# ATP synthase subunit 1 (ZEAMMB73_Zm00001d016118), Zea mays

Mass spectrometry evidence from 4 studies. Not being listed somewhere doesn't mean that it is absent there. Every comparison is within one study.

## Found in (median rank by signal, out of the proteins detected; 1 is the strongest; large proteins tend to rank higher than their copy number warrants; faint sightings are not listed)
callus: #580 of 1400 (1 study)
embryo: #810 of 1700 (1 study)
leaf: #910 of 1700 (1 study)
root: #1300 of 2200 (1 study)

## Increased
callus induced from immature embryo (one month) vs immature embryo [callus induced in culture from immature zygotic embryos of maize Tuxpeño VS-535 vs immature zygotic embryos of maize Tuxpeño VS-535]: 1.7x (n=3)
mature embryo vs immature embryo [mature zygotic embryos of maize Tuxpeño VS-535 vs immature zygotic embryos of maize Tuxpeño VS-535]: 1.7x (n=3)

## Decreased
callus induced from mature embryo (one month) vs mature embryo [callus induced in culture from mature zygotic embryos of maize Tuxpeño VS-535 vs mature zygotic embryos of maize Tuxpeño VS-535]: 2.2x (n=3)
Herbaspirillum seropedicae HRC54 inoculation vs uninoculated [roots of maize seedlings (var. Dekalb 7815) grown in CaCl2 solution]: quantified only in control (n=3)